**Gallus gallus MAP1LC3A Microtubule associated protein 1 light chain 3 alpha**

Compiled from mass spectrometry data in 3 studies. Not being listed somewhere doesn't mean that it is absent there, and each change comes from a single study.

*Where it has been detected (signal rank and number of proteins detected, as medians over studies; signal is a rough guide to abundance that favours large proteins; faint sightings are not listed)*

• midbrain  rank 1200 of 5800 (1 study)
• chondrogenic micromass culture  rank 2100 of 5900 (1 study)
• DT40 cells  rank 1900 of 4100 (1 study)